**TG 18:2_20:4_20:4**

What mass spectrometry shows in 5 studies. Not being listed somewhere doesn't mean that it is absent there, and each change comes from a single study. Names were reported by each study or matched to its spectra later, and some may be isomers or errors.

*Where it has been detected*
* bone (Homo sapiens) — 1 study
* basal ganglia (Mus musculus) — 1 study
* cerebellum (Mus musculus) — 1 study
* cerebral cortex (Mus musculus) — 1 study
* hypothalamus (Mus musculus) — 1 study
* medulla (Mus musculus) — 1 study
* midbrain (Mus musculus) — 1 study
* olfactory bulb (Mus musculus) — 1 study
* pons (Mus musculus) — 1 study
* thalamus (Mus musculus) — 1 study
* blood serum (Mus musculus) — 1 study
* blood serum (Mus musculus with Toxoplasma gondii) — 1 study
* blood plasma (Mus musculus) — 1 study
* blood plasma (Rattus norvegicus) — 1 study

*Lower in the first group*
* after meal vs before meal, control low-fat diet — blood plasma of rats fed a low-fat control diet — 2.4× (n=10)
* after meal vs before meal, high-fat diet — blood plasma of rats fed a high-fat diet — 2.5× (n=10)